# Saccharomyces cerevisiae MPC54 (Meiotic plaque component protein 54)

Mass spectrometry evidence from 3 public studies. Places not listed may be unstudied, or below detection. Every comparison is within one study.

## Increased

  oleate vs glucose as carbon source, in whole cells of Saccharomyces cerevisiae strain BY4741: quantified only in oleate (n=4)

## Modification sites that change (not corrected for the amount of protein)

  S453 phosphorylation (Q08550): rapamycin for 1 h vs untreated, in npr1 deletion cells, in Saccharomyces cerevisiae cells grown in synthetic dextrose complete medium: 2.1x higher (n=3)
  S453 phosphorylation (Q08550): nitrogen starvation vs exponential growth, wild type, in Saccharomyces cerevisiae wild-type cells grown in synthetic dextrose complete medium: 2.2x lower (n=6)